# PC O-15:1_18:1

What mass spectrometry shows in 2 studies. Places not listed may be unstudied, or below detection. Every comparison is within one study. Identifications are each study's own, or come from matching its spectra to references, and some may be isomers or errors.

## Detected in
• HCT116 spheroids (Homo sapiens) [1 study]
• HT-29 spheroids (Homo sapiens) [1 study]
• blood (Homo sapiens) [1 study]

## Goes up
• cerulenin (IC50, 48 h) vs control [human HCT 116 colorectal cancer spheroids]: 1.7-fold (n=5)